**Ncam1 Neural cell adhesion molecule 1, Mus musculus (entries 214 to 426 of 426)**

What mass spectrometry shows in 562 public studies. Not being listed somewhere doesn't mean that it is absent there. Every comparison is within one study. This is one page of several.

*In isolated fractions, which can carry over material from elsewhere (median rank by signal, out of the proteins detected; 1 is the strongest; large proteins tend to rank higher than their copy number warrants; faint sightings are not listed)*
- cerebellum, synaptic membranes  no. 42 of 3000 (1 study)
- inferior colliculus, synaptosome-enriched P2 fraction  no. 54 of 4700 (1 study)
- cerebral cortex, synaptoneurosomes  no. 60 of 5500 (2 studies, 50 to 70)
- striatum, crude synaptosomes  no. 24 of 830 (1 study)
- brain, synaptosomes  no. 37 of 1800 (1 study)
- hippocampus, FACS-sorted mossy fiber synaptosomes  no. 44 of 2400 (1 study)
- hippocampus, synaptic membranes  no. 55 of 2900 (1 study)
- cerebellar neurons, axons  no. 35 of 1100 (1 study)
- brain, synaptoneurosomes  no. 70 of 4300 (1 study)
- C2C12 myotubes, culture medium  no. 41 of 1200 (1 study)
- brain, extracellular vesicles  no. 48 of 1700 (4 studies, 27 to 300)
- striatum, synaptic membranes  no. 62 of 2700 (2 studies, 57 to 67)
- primary neurons, secretome  no. 12 of 97 (1 study)
- retina photoreceptor segments, photoreceptor segments  no. 71 of 3000 (1 study)
- striatum synaptosomes, synaptosomes  no. 74 of 2500 (1 study)
- striatum, synaptosomes  no. 140 of 7800 (1 study)
- hippocampus, synaptosomes  no. 110 of 3900 (6 studies, 29 to 120)
- synaptosomes  no. 96 of 2300 (2 studies, 64 to 130)
- primary myoblasts, cytoplasm  no. 130 of 3800 (1 study)
- cortical cultures, culture medium (Mus musculus with Human alphaherpesvirus 1)  no. 100 of 2600 (1 study)
- primary neurons, culture medium  no. 45 of 470 (1 study)
- prefrontal cortex, synaptic membranes  no. 120 of 3100 (1 study)
- cerebrospinal fluid, depleted of abundant proteins  no. 31 of 220 (1 study)
- brain and spinal cord, myelin  no. 140 of 4400 (1 study)
- cerebral cortex, cytosol  no. 210 of 8200 (1 study)
- embryonic fibroblasts, membranes  no. 140 of 3700 (1 study)
- hippocampus, P2 membrane fraction  no. 130 of 2900 (1 study)
- cortical cultures, culture medium  no. 120 of 2500 (1 study)
- brain, myelin  no. 63 of 640 (5 studies, 35 to 85)
- brain, mitochondria  no. 130 of 2400 (3 studies, 100 to 450)
- retina, membranes  no. 150 of 2600 (2 studies, 34 to 270)
- hippocampus, cytosol  no. 280 of 7800 (1 study)
- hippocampus, plaque penumbra 2  no. 70 of 440 (1 study)
- cortical neurons, membranes  no. 160 of 1900 (1 study)
- astrocytes, culture medium  no. 230 of 3400 (1 study)
- tail tendon, soluble fraction  no. 210 of 2600 (1 study)
- embryonic fibroblasts, culture medium  no. 210 of 2200 (2 studies, 190 to 230)
- hippocampus, plaque penumbra 1  no. 87 of 360 (1 study)
- MIN6 cells, culture medium  no. 150 of 1100 (1 study)
- iKras PDAC cells, RNA-bound proteins (OOPS interface)  no. 240 of 2200 (1 study)
- GT1-7 cells, light organelle pellet  no. 310 of 3500 (1 study)
- pancreas, soluble fraction  no. 350 of 4000 (1 study)
- SCLC cells, extracellular vesicles  no. 270 of 2300 (1 study)
- cerebral cortex, synaptic fraction  no. 230 of 1700 (1 study)
- striatum, extracellular vesicles  no. 160 of 790 (1 study)
- dental epithelium, cytoplasm  no. 160 of 790 (1 study)
- neocortex, polysomes  no. 270 of 2000 (1 study)
- dental epithelium, nucleus  no. 280 of 2000 (1 study)
- neocortex, 80S ribosomes  no. 300 of 2200 (1 study)
- hepatic stellate cells, membranes  no. 420 of 3900 (1 study)
- fibroblasts, culture medium  no. 320 of 1900 (2 studies, 240 to 400)
- urinary bladder, integral membranes  no. 320 of 1800 (1 study)
- TKE2 cells, extracellular vesicles  no. 280 of 1200 (1 study)
- MIN6 cells, extracellular vesicles  no. 280 of 1100 (1 study)
- striatum, synaptic mitochondria  no. 290 of 1000 (1 study)
- mesothelial cells, membranes  no. 740 of 6000 (1 study)
- frontal cortex, synaptosomes  no. 550 of 3100 (1 study)
- C2C12 cells, cytoplasm  no. 950 of 6900 (1 study)
- pancreatic cancer cells, culture medium  no. 650 of 2800 (1 study)
- GT1-7 cells, mitochondria  no. 740 of 3400 (1 study)
- C2C12 cells, nucleus  no. 980 of 5800 (1 study)
- cortical neuron neurites, neurites  no. 1200 of 4500 (1 study)
- pluripotent stem cells, chromatin  no. 1600 of 5600 (1 study)

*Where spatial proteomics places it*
- plasma membrane  cortical neurons, primary neurons, E14TG2a cells

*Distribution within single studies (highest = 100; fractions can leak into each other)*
- cerebellum 100, telencephalon 95, lung 41, skeletal muscle 39, down to kidney 32
- brain 100, kidney 12, liver 12
- intestinal smooth muscle 100, intestinal crypt (Paneth cell-enriched) 80, intestinal villus 24
- cultured microglia 100, microglia 28, BV-2 cells 7
- brain 100, liver 11, kidney 9
- brain 100, large intestine 8, stomach 5, small intestine 5, down to kidney 1
- dorsal spinal cord 100, dorsal root ganglion 29, sciatic nerve 26, paw skin 3

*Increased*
- low-quality vs standard-quality feeder layer, medium at 6 h [conditioned medium of lethally irradiated mouse 3T3-J2 fibroblast feeder cells]: 3.6× (n=3)
- low-quality vs standard-quality feeder layer, medium at 16 h [conditioned medium of lethally irradiated mouse 3T3-J2 fibroblast feeder cells]: 2.9× (n=3)
- LPS (10 ng/ml, 24 h) vs untreated [bone marrow-derived macrophages differentiated in vitro with M-CSF from C57BL/6J mice]: 2.2× (n=4)
- neonatal vs normal-hearing adult [cochleae of male BALB/c mice vs cochleae of adult male BALB/c mice]: quantified only in Neonate (n=3)
- CYLD-deficient vs wild-type, day 3 of reprogramming [mouse embryonic fibroblasts and early iPSC colonies during reprogramming with Yamanaka factors]: 2.6× (n=3)
- CYLD-deficient vs wild-type, day 4 of reprogramming [mouse embryonic fibroblasts and early iPSC colonies during reprogramming with Yamanaka factors]: 2.3× (n=3)
- CLPP siRNA vs control, both treated with 1.5 mM IMT for 48 h [mouse embryonic fibroblasts]: 1.6× (n=4)
- serum/LIF steady state vs 2iL ground state [mouse E14Tg2a embryonic stem cells]: 3× (n=3)
- PD0325901 only (CHIR99021 withdrawn) for 3 days vs 2iL [mouse E14Tg2a embryonic stem cells]: 2.5× (n=3)
- catalytic-mutant LSD1 (A540E/K662A) rescue vs Lsd1 knockout [mouse CCE embryonic stem cells]: 1.4× (n=4)
- Ctu1 knockout vs control, both DMSO [mouse EPP2 pancreatic cancer cells with doxycycline-induced Cas9]: 1.6× (n=5)
- Elp3 knockout vs control, both DMSO [mouse EPP2 pancreatic cancer cells with doxycycline-induced Cas9]: 2.1× (n=5)
- 50 nM rapamycin (40 h) vs DMSO in control cells [mouse EPP2 pancreatic cancer cells with doxycycline-induced Cas9]: 1.6× (n=5)
- Ctu1 knockout vs control, both with 50 nM rapamycin [mouse EPP2 pancreatic cancer cells with doxycycline-induced Cas9]: 2× (n=5); this study has 3 more such comparisons
- COX10 knockout vs wild type [gastrocnemius muscle of adult male mice]: 2.7× (n=3)
- 72 h vs 0 h [mouse embryonic stem cell-derived gastruloids]: 2.1× (n=3)
- 120 h vs 0 h [mouse embryonic stem cell-derived gastruloids]: 12× (n=3)
- 96 h vs 0 h [mouse embryonic stem cell-derived gastruloids]: 22× (n=3)
- heterozygous Chchd10 mutant knock-in vs wild type [heart tissue of mice]: 1.4× (n=4)
- Rbm20 P635L knock-in vs wild type [NP-40 soluble fraction of left ventricles of 14-17 week old mice]: 1.4× (n=6)
- Pkd1nl/nl vs wild type [extracted fraction of kidneys from mice]: 7× (n=4)
- liver-specific Uox knockout vs control [kidney of mice with hepatocyte-specific Uox deletion and control mice]: 1.9× (n=6)
- Slc6a6 (TauT) knockout vs wild type [Lin-negative leukemia stem cells sorted from spleens of leukemic mice]: 9.2× (n=5)
- CCl4 vs olive oil control [liver of male C57BL/6 mice]: 3.9× (n=3)
- hepatocyte Tsc1 knockout with RagA GTP vs wild type [livers of adult female mice after 24 h fasting]: 1.8× (n=4)
- brigatinib vs DMSO [mouse lung tumor-derived cells expressing Eml4-Alk variant 3]: quantified only in V3 brigatinib (n=4)
- Neisseria OMVs (50 µg/mL, 24 h) vs PBS [mouse macrophages in culture]: 2.6× (n=3)
- IgE and IL-4 vs untreated [cultured primary mouse mast cells]: 1.6× (n=4)
- day 21 vs day 7 of osteogenic differentiation [matrix vesicles isolated from extracellular matrix of MC3T3-E1 mouse osteoblast cultures]: 1.3× (n=3)
- RNF185 shRNA knockdown vs empty pLKO vector control [mouse prostate cancer MPC3 cells]: 1.8× (n=3)
- E15.5 vs E14 [neocortex lysate of CD-1 mice]: 3.5× (n=3)
- P0 vs E17 [neocortex lysate of CD-1 mice]: 1.6× (n=3)
- E17 vs E15.5 [polysome fraction from neocortex of CD-1 mice]: 1.8× (n=3)
- ERK inhibitor (24 h) vs DMSO [primary myoblasts isolated from mouse gastrocnemius muscle and expanded in culture]: 4.7× (n=3)
- cligosiban vs vehicle gel, both with imiquimod [back skin of adult mice]: 1.5× (n=6)
- Col1a2 null (tm1b) vs wild type, C57BL/6N background [tail tendon of 18-week-old female C57BL/6N mice, high-salt and SDS extract fraction]: quantified only in Col1a2 null (n=3)

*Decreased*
- 5 days after Trypanosoma brucei brucei infection vs before infection, in control Black mice [blood plasma of C57BL/6 (Black) mice]: 3.4× (n=4)
- 5 days after Trypanosoma brucei brucei infection vs before infection, in haptoglobin-knockout mice [blood plasma of haptoglobin-knockout mice]: 2.1× (n=4)
- 12 days after Trypanosoma brucei brucei infection vs before infection, in control Black mice [blood plasma of C57BL/6 (Black) mice]: 4.3× (n=3)
- 12 days after Trypanosoma brucei brucei infection vs before infection, in haptoglobin-knockout mice [blood plasma of haptoglobin-knockout mice]: 2.9× (n=3)
- GATA-2 -77 enhancer mutant vs wild type [FACS-sorted blood progenitor cells from mice]: 5.2× (n=3)
- methyl beta-cyclodextrin (24 h) vs vehicle [membrane fraction of bone marrow cells from INR leukemic mice cultured ex vivo]: 2.5× (n=3)
- aged vs postnatal day 25 [brain of mice]: 1.8× (n=3)
- high-fat diet vs normal chow diet [interscapular brown adipose tissue of mice]: 1.6× (n=4)
- insulin glargine vs vehicle, in Atm knockout [cerebellum of adult mice]: 1.8× (n=3)
- DSS colitis day 80 vs healthy [decellularized extracellular matrix of colon from mice]: 2× (n=5)
- day 3 vs day 0 of reprogramming, wild-type [mouse embryonic fibroblasts and early iPSC colonies during reprogramming with Yamanaka factors]: 4.2× (n=3)
- day 3 vs day 0 of reprogramming, CYLD-deficient [mouse embryonic fibroblasts and early iPSC colonies during reprogramming with Yamanaka factors]: 2.2× (n=3)
- Lonp1 siRNA knockdown (48 h) vs non-targeting siRNA [immortalized mouse embryonic fibroblasts]: 1.8× (n=3)
- 24 h of epiblast-like cell induction vs untreated [mouse embryonic stem cells (E14TG2a) differentiated towards epiblast-like cells]: 3.6× (n=4)
- 48 h of epiblast-like cell induction vs untreated [mouse embryonic stem cells (E14TG2a) differentiated towards epiblast-like cells]: 6.7× (n=4)
- 72 h of epiblast-like cell induction vs untreated [mouse embryonic stem cells (E14TG2a) differentiated towards epiblast-like cells]: 8.4× (n=4)
- epiblast-like stem cells (72 h) vs 2iL ground state [mouse E14Tg2a embryonic stem cells]: quantified only in 2iL ground state (n=3)
- 2iL to serum/LIF for 1 day vs 2iL [mouse E14Tg2a embryonic stem cells]: quantified only in 2iL ground state (n=3)
- 2iL to serum/LIF for 3 days vs 2iL [mouse E14Tg2a embryonic stem cells]: quantified only in 2iL ground state (n=3)
- CHIR99021 only (PD0325901 withdrawn) for 1 day vs 2iL [mouse E14Tg2a embryonic stem cells]: 3.8× (n=3)
- CHIR99021 only (PD0325901 withdrawn) for 3 days vs 2iL [mouse E14Tg2a embryonic stem cells]: 3.3× (n=3)
- XO vs XX wild type [female 1.8 XX mouse embryonic stem cells]: 3.2× (n=6)
- Klhl13 and Dusp9 heterozygous deletion vs XX wild type [female 1.8 XX mouse embryonic stem cells]: 2.3× (n=6)
- epiblast-like cells (48 h differentiation) vs naive embryonic stem cells, both wild type [epiblast-like cells differentiated for 48 h from mouse J1 embryonic stem cells vs naive mouse J1 embryonic stem cells cultured in 2i/LIF]: 5.9× (n=3)
- 48 h vs 0 h [mouse embryonic stem cell-derived gastruloids]: quantified only in 0 h (n=3)
- wild-type Citrobacter rodentium infection vs uninfected [intestinal epithelial cells isolated from the colon of mice]: 1.5× (n=2)
- 4 weeks vs 1 week of age [kidney of C57BL/6J mice]: 8.6× (n=10)
- anti-THSD7A IgG vs control IgG, in wild-type mice [isolated glomeruli of mice]: 1.8× (n=7)
- AML1-ETO-driven vs MLL-AF9-driven leukemia [leukemia stem cell-enriched GFP+Kit+ bone marrow cells from mice transplanted with LSK cells transduced with an oncogene]: 4× (n=4)
- NPLC0393 vs no NPLC0393, both with CCl4 [liver of male C57BL/6 mice]: 2.3× (n=3)
- 450 mOsm/l medium vs 350 mOsm/l control, both at 37 °C [quiescent primary lung fibroblasts from mice, grown to confluence in culture]: 1.3× (n=2)
- cisplatin-treated alveolar lesions vs vehicle-treated central lesions [microdissected small cell lung cancer tumor areas from formalin-fixed lungs of RPF genetically engineered mice]: 2.1× (n=3)
- IgE and IL-33 vs untreated [cultured primary mouse mast cells]: 1.9× (n=4)
- IL-4 and IL-33 vs untreated [cultured primary mouse mast cells]: 1.6× (n=4)
- Ndufs4 knockout vs non-targeting control [allograft tumors of mouse melanoma cells grown in C57BL/6 mice]: 1.6× (n=4)
- Erk1 R84H vs wild-type Erk1, day 1 [NIH3T3 mouse fibroblast stable clones expressing human Erk1]: 2.1× (n=3)
- Erk1 R84S vs wild-type Erk1, day 3 [NIH3T3 mouse fibroblast stable clones expressing human Erk1]: 1.8× (n=3)
- Erk1 R84H vs wild-type Erk1, day 3 [NIH3T3 mouse fibroblast stable clones expressing human Erk1]: 2.9× (n=3)
- day 3 vs day 1 after plating, Erk1 R84H [NIH3T3 mouse fibroblast stable clones expressing human Erk1]: 1.7× (n=3)
- BB94 vs DMSO [conditioned medium of cultured pancreatic cancer cells derived from KPCP mouse tumors]: 2.8× (n=3)
- imiquimod with vehicle gel vs vehicle gel only [back skin of adult mice]: 2.3× (n=6)
- 4 weeks vs 1 week of age [spleen of C57BL/6J mice]: 1.9× (n=10)

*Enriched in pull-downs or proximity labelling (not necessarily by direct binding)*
- astrocyte TurboID pull-down vs tdTomato control pull-down, both PBS-injected [streptavidin pull-downs of biotinylated proteins from cortex of adult mice with astrocyte-specific AAV expression]: 3.8× (n=3)
- astrocyte TurboID pull-down vs tdTomato control pull-down, both LPS-injected [streptavidin pull-downs of biotinylated proteins from cortex of adult mice with astrocyte-specific AAV expression]: 5.4× (n=3)
- astrocyte TurboID endfoot pull-down vs tdTomato control pull-down, both PBS-injected [streptavidin pull-downs of biotinylated proteins from isolated cortical blood vessels of adult mice with astrocyte-specific AAV expression]: 2.8× (n=3)
- astrocyte TurboID endfoot pull-down vs tdTomato control pull-down, both LPS-injected [streptavidin pull-downs of biotinylated proteins from isolated cortical blood vessels of adult mice with astrocyte-specific AAV expression]: 5.1× (n=3)
- Arl13b-TurboID vs wild type without TurboID [streptavidin pull-downs of biotinylated proteins from brain of adult mice]: 39× (n=3)
- Nex-TurboID vs wild type without TurboID [streptavidin pull-downs of biotinylated proteins from brain of adult mice]: 7.1× (n=3)
- TH-Cre;Rosa26-TurboID biotinylated-protein pull-down vs wild-type without TurboID [streptavidin pull-downs from brainstem of adult mice]: 11× (n=3)
- VGLL3-Flag pull-down vs empty vector control, differentiated myotubes [anti-FLAG pull-downs from mouse C2C12 myotubes differentiated for 72 h and transduced with retrovirus]: 2.4× (n=3)
- photosensitizer compound 2 vs control compound [cerebellum homogenates of 5-week-old mice]: 6× (n=3)
- Nb381-DBF (GRID2-targeted) vs MBF-COOH photosensitizer [biotin-labeled proteins enriched from mouse cerebellum after in vivo photo-proximity labeling with labeling reagent 2]: 2.4× (n=2)
- PSD95 turboID vs no turboID [streptavidin pull-downs of biotinylated proteins from mouse cortical neurons]: 2.2× (n=2)
- Aldh1l1-TurboID astrocyte pull-down vs no-TurboID control pull-down [streptavidin pull-downs from cortex of adult mice]: 11× (n=5)
- Camk2a-TurboID neuron pull-down vs no-TurboID control pull-down [streptavidin pull-downs from cortex of adult mice]: 150× (n=3)
- anti-IgLON5 antibody-induced IgLON5 cluster proximity labeling vs control IgG labeling [primary hippocampal neurons from wild-type neonatal mice cultured to DIV12, biotinylated by antibody-guided proximity labeling]: 11× (n=4)
- Advillin-Cre TurboID vs Cre-negative control, both given biotin water [streptavidin pull-downs from plantar paw skin of adult mice fed biotin water]: 10× (n=9)
- ZDHHC20 Y181G vs wild-type ZDHHC20, both with C18-Bz palmitate probe [probe-labelled protein pull-downs from mouse PDA530 Met pancreatic cancer cells overexpressing ZDHHC20]: 3.7× (n=4)
- PSD-targeted TurboID vs no TurboID [streptavidin pull-downs from somatosensory cortex of Tlx3-Cre mice (layer 5 IT neurons)]: 2.2× (n=2)
- PSD-targeted TurboID vs no TurboID [streptavidin pull-downs from somatosensory cortex of Sim1-Cre mice (layer 5 PT neurons)]: 2.1× (n=2)

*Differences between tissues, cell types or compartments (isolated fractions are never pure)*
- MDVs vs parental mitochondria, PINK1 wild-type [Mus musculus brain]: 7.9× lower (n=3)
- MDVs vs parental mitochondria, PINK1 knockout [Mus musculus brain]: 8.4× lower (n=3)
- pericentric heterochromatin vs whole nuclei, brain [Mus musculus brain]: quantified only in brain nuclei (n=3)
- brain capillary fraction vs whole brain lysate [Mus musculus]: 17× lower (n=4)
- isolated brain endothelial cells vs full brain tissue [Mus musculus]: 60× lower (n=4)
- dorsal spinal cord vs dorsal root ganglia [Mus musculus]: 3.4× higher (n=6)
- BFP-positive vs reporter-negative cells [FACS-sorted cells from mouse embryonic stem cell-derived gastruloids]: 16× lower (n=3)
- RFP-positive vs reporter-negative cells [FACS-sorted cells from mouse embryonic stem cell-derived gastruloids]: 17× lower (n=3)
- crypt region (Paneth cell-enriched) vs villi [laser-capture microdissected regions of mouse small intestine]: 3.1× higher (n=3)
- villi vs crypts, both pair-fed [Mus musculus]: 1.7× lower (n=7)
- kidney vs brain [Mus musculus]: 8.3× lower (n=2)
- kidney vs brain [Mus musculus]: 11× lower (n=2)
- liver vs brain [Mus musculus]: 8.6× lower (n=2)
- liver vs brain [Mus musculus]: 9.2× lower (n=2)
- nucleus vs cytosol [mouse neural stem cells]: 2.3× higher (n=4)
- sorted mast cells vs total peritoneal exudate cells [Mus musculus]: 5.7× higher (n=6)
- podocytes vs endothelial cells [Mus musculus]: quantified only in podocyte (n=5)
- outer nuclear layer vs photoreceptor segments, in control mice [Mus musculus]: 1.9× higher (n=6)
- right atrium vs right ventricle [heart tissue of mice]: 2× higher (n=3)
- tendon vs central muscle [soleus muscle of mice, dissected into parts]: 4.2× higher (n=4)

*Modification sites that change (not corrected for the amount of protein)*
- S1005 phosphorylation (P13595): BCNU and auranofin (2 h) vs untreated, both without insulin [3T3-L1 adipocytes differentiated in culture from fibroblasts]: 1.8× lower (n=4)
- S1005 phosphorylation (P13595): insulin stimulation vs no insulin, both untreated [3T3-L1 adipocytes differentiated in culture from fibroblasts]: 1.5× lower (n=4)
- S1005 phosphorylation (P13595): dexamethasone vs untreated, both insulin-stimulated [mouse 3T3-L1 adipocytes differentiated in culture]: 3.3× lower (n=4)
- S1005 phosphorylation (P13595): TNF vs untreated, both insulin-stimulated [mouse 3T3-L1 adipocytes differentiated in culture]: 1.5× higher (n=4)
- S1005 phosphorylation (P13595): dexamethasone vs untreated, both unstimulated [mouse 3T3-L1 adipocytes differentiated in culture]: 3.4× lower (n=4)
- S1005 phosphorylation (P13595): TNF vs untreated, both unstimulated [mouse 3T3-L1 adipocytes differentiated in culture]: 1.6× higher (n=4)
- S1005 phosphorylation (P13595): 72 h of epiblast-like cell induction vs untreated [mouse embryonic stem cells (E14TG2a) differentiated towards epiblast-like cells]: 9× lower (n=4)
- S1005 phosphorylation (UID1673): 0.1 Gy X-rays vs unirradiated, 0.5 h after irradiation [mouse IB10 embryonic stem cells]: 1.5× lower (n=6)
- S1005 phosphorylation (P13595): 32 °C vs 37 °C, both in 350 mOsm/l medium [quiescent primary lung fibroblasts from mice, grown to confluence in culture]: 1.5× higher (n=2)
- S1005 phosphorylation (P13595): day 3 vs day 1 after plating, wild-type Erk1 [mouse NIH3T3 cell clones stably expressing human Erk1]: 2.1× lower (n=3)
- S1005 phosphorylation (P13595): day 3 vs day 1 after plating, Erk1 R84H [mouse NIH3T3 cell clones stably expressing human Erk1]: 6.1× lower (n=3)
- S1005 phosphorylation (P13595): day 3 vs day 1 after plating, Erk1 R84S [mouse NIH3T3 cell clones stably expressing human Erk1]: 3.5× lower (n=3)
- S1005 phosphorylation (P13595): Fgfr2 lacking exon 18 fused to Bicc1 vs full-length Fgfr2 fused to Bicc1 [mouse NMuMG mammary epithelial cells stably expressing the indicated construct]: 2.8× lower (n=3)
- S770 phosphorylation (P13595): Fgfr2 lacking exon 18 vs full-length Fgfr2 [mouse NMuMG mammary epithelial cells stably expressing the indicated construct]: 1.6× lower (n=4)
- S770 phosphorylation (P13595): Fgfr2 lacking exon 18 fused to Bicc1 vs full-length Fgfr2 fused to Bicc1 [mouse NMuMG mammary epithelial cells stably expressing the indicated construct]: 2.8× lower (n=3)
- S770 phosphorylation (P13595): low dose SKF vs vehicle [striatum of mice]: 85× lower (n=4)
- S774 phosphorylation (P13595): HBSS starvation (1 h) vs fed DMEM, in ULK1-re-expressing cells [ULK1/ULK2 double knockout mouse embryonic fibroblasts]: 1.8× higher (n=5)
- S774 phosphorylation (P13595): 32 °C vs 37 °C, both in 350 mOsm/l medium [quiescent primary lung fibroblasts from mice, grown to confluence in culture]: 2× lower (n=2)
- S774 phosphorylation (P13595): Fgfr2 lacking exon 18 fused to Bicc1 vs full-length Fgfr2 fused to Bicc1 [mouse NMuMG mammary epithelial cells stably expressing the indicated construct]: 3.5× lower (n=3)
- S887 phosphorylation (P13595): 24 h of epiblast-like cell induction vs untreated [mouse embryonic stem cells (E14TG2a) differentiated towards epiblast-like cells]: 3.6× lower (n=4)
- S887 phosphorylation (P13595): 32 °C vs 37 °C, both in 350 mOsm/l medium [quiescent primary lung fibroblasts from mice, grown to confluence in culture]: 1.5× higher (n=2)
- S887 phosphorylation (P13595): day 3 vs day 1 after plating, Erk1 R84H [mouse NIH3T3 cell clones stably expressing human Erk1]: 3.3× lower (n=3)
- S887 phosphorylation (P13595): Fgfr2 lacking exon 18 fused to Bicc1 vs full-length Fgfr2 fused to Bicc1 [mouse NMuMG mammary epithelial cells stably expressing the indicated construct]: 2.3× lower (n=3)
- S890 phosphorylation (P13595): dexamethasone vs untreated, both insulin-stimulated [mouse 3T3-L1 adipocytes differentiated in culture]: 4.7× lower (n=4)
- S890 phosphorylation (P13595): dexamethasone vs untreated, both unstimulated [mouse 3T3-L1 adipocytes differentiated in culture]: 4.1× lower (n=4)
- S946 phosphorylation (P13595): high KCl (56 mM, 5 min) vs low KCl (5.6 mM, 5 min) [cultured hippocampal neurons from mouse embryos (DIV21)]: 2.6× lower (n=4)